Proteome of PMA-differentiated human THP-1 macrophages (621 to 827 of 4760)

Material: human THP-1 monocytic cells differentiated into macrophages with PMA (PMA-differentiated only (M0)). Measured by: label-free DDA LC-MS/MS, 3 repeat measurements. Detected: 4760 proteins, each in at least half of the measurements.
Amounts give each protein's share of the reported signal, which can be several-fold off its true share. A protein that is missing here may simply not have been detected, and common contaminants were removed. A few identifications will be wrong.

Gene	Accession	Share (%)
MCM5	P33992	0.023
PPIH	O43447	0.023
CAPNS1	P04632	0.023
RTCB	Q9Y3I0	0.023
DNM2	P50570	0.023
MAP4	P27816	0.023
DOCK10	Q96BY6	0.023
PPIF	P30405	0.023
XPNPEP1	Q9NQW7	0.023
RPL34	P49207	0.023
DBNL	Q9UJU6	0.023
SRPRA	P08240	0.023
LRRFIP1	Q32MZ4	0.023
SNRNP70	P08621	0.023
ANP32E	Q9BTT0	0.023
IGF2BP2	Q9Y6M1	0.023
FDPS	P14324	0.023
GMPS	P49915	0.023
FARSB	Q9NSD9	0.022
PFKL	P17858	0.022
SEPTIN2	Q15019	0.022
FBL	P22087	0.022
SLC25A5	P05141	0.022
SRSF2	Q01130	0.022
SARS1	P49591	0.022
TMED10	P49755	0.022
LMNB2	Q03252	0.022
RSL1D1	O76021	0.022
RPS15	P62841	0.022
SAFB2	Q14151	0.022
SPTLC1	O15269	0.022
TXNRD1	Q16881	0.022
NUMA1	Q14980	0.022
ESD	P10768	0.022
ABCE1	P61221	0.022
HSD17B10	Q99714	0.022
TCIRG1	Q13488	0.022
UPF1	Q92900	0.021
MNDA	P41218	0.021
CYB5R3	P00387	0.021
IPO7	O95373	0.021
EIF3I	Q13347	0.021
ATXN2L	Q8WWM7	0.021
CEP170	Q5SW79	0.021
PSMB8	P28062	0.021
TYMP	P19971	0.021
ECHS1	P30084	0.021
EIF5	P55010	0.021
RPL37A	P61513	0.021
LGALS3	P17931	0.021
BTK	Q06187	0.021
SUN2	Q9UH99	0.021
PSMA2	P25787	0.021
CAPN1	P07384	0.021
HNRNPAB	Q99729	0.021
RUFY1	Q96T51	0.021
HSPA1B	P0DMV9	0.021
SEPTIN11	Q9NVA2	0.021
RPS24	P62847	0.021
CHI3L1	P36222	0.021
CAPRIN1	Q14444	0.021
MTA2	O94776	0.021
LGALS9	O00182	0.021
CNPY2	Q9Y2B0	0.021
UBA2	Q9UBT2	0.021
UGGT1	Q9NYU2	0.021
ALDH9A1	P49189	0.021
HNRNPUL1	Q9BUJ2	0.02
NUP210	Q8TEM1	0.02
ITGB1	P05556	0.02
PSPC1	Q8WXF1	0.02
ADAR	P55265	0.02
BUB3	O43684	0.02
RNF213	Q63HN8	0.02
MTOR	P42345	0.02
CPNE1	Q99829	0.02
ITGA5	P08648	0.02
ELMO2	Q96JJ3	0.02
PPT1	P50897	0.02
ATP6V1E1	P36543	0.02
ARHGEF1	Q92888	0.02
PSMD3	O43242	0.02
PSAT1	Q9Y617	0.02
ANP32B	Q92688	0.02
RHOG	P84095	0.02
TFAM	Q00059	0.02
SUMO2	P61956	0.019
CMPK1	P30085	0.019
TMED5	Q9Y3A6	0.019
EIF4A3	P38919	0.019
PSMD6	Q15008	0.019
DDX6	P26196	0.019
TWF2	Q6IBS0	0.019
RANGAP1	P46060	0.019
EIF3D	O15371	0.019
DDX46	Q7L014	0.019
ATP6V1C1	P21283	0.019
CBX5	P45973	0.019
EIF3E	P60228	0.019
MAT2A	P31153	0.019
BCAP31	P51572	0.019
KLC1	Q07866	0.019
TOP2B	Q02880	0.019
CSRP1	P21291	0.019
AKR1A1	P14550	0.019
PPP2R2A	P63151	0.019
BCLAF1	Q9NYF8	0.019
AGPS	O00116	0.019
FEN1	P39748	0.019
ACSL4	O60488	0.019
EIF3J	O75822	0.018
SCARB2	Q14108	0.018
OSTF1	Q92882	0.018
SEC63	Q9UGP8	0.018
RAD23B	P54727	0.018
BANF1	O75531	0.018
SNX3	O60493	0.018
OTUB1	Q96FW1	0.018
METAP2	P50579	0.018
COX4I1	P13073	0.018
FAU	P62861	0.018
OAS3	Q9Y6K5	0.018
SNRPA1	P09661	0.018
CSDE1	O75534	0.018
DEK	P35659	0.018
HUWE1	Q7Z6Z7	0.018
PPA2	Q9H2U2	0.018
CHD4	Q14839	0.018
CELF2	O95319	0.018
CORO7	P57737	0.018
SMARCA5	O60264	0.018
PPP2CB	P62714	0.018
TRA2B	P62995	0.018
KYNU	Q16719	0.018
IL1B	P01584	0.018
DIAPH1	O60610	0.018
EIF4G2	P78344	0.018
SRSF3	P84103	0.018
TXNL1	O43396	0.018
ERH	P84090	0.018
PRPF3	O43395	0.018
FUBP3	Q96I24	0.017
ATP5PF	P18859	0.017
RCN1	Q15293	0.017
NGLY1	Q96IV0	0.017
STT3A	P46977	0.017
PECAM1	P16284	0.017
PSMB4	P28070	0.017
EIF6	P56537	0.017
PREP	P48147	0.017
STXBP2	Q15833	0.017
SNX2	O60749	0.017
NAA15	Q9BXJ9	0.017
AKR7A2	O43488	0.017
SNRPD1	P62314	0.017
H1-0	P07305	0.017
HNRNPH3	P31942	0.017
ADH5	P11766	0.017
DNAH11	Q96DT5	0.017
SDHA	P31040	0.017
HCFC1	P51610	0.017
AKR1B1	P15121	0.017
SFXN3	Q9BWM7	0.017
SMARCC2	Q8TAQ2	0.017
DAZAP1	Q96EP5	0.017
TRAP1	Q12931	0.017
PSMD13	Q9UNM6	0.017
EIF4H	Q15056	0.017
SYK	P43405	0.017
IPO5	O00410	0.017
IFI16	Q16666	0.017
NPC2	P61916	0.017
HINT1	P49773	0.017
MAPK1	P28482	0.016
SLC25A1	P53007	0.016
WDFY4	Q6ZS81	0.016
SLC3A2	P08195	0.016
PHB1	P35232	0.016
NANS	Q9NR45	0.016
DOP1B	Q9Y3R5	0.016
ACIN1	Q9UKV3	0.016
CNDP2	Q96KP4	0.016
EIF2B5	Q13144	0.016
EEF1A2	Q05639	0.016
PEA15	Q15121	0.016
FCER1G	P30273	0.016
FLII	Q13045	0.016
PCNA	P12004	0.016
PSMD12	O00232	0.016
BSG	P35613	0.016
MARCKS	P29966	0.016
SLC25A24	Q6NUK1	0.016
USP7	Q93009	0.016
CD44	P16070	0.016
SH3KBP1	Q96B97	0.016
CALCOCO1	Q9P1Z2	0.016
NAMPT	P43490	0.016
NOMO2	Q5JPE7	0.016
XRN2	Q9H0D6	0.016
SPTAN1	Q13813	0.016
UQCRFS1	P47985	0.016
RAC1	P63000	0.016
CLINT1	Q14677	0.016
UBE2I	P63279	0.016
CAST	P20810	0.016
DYNC1I2	Q13409	0.016
PLD3	Q8IV08	0.016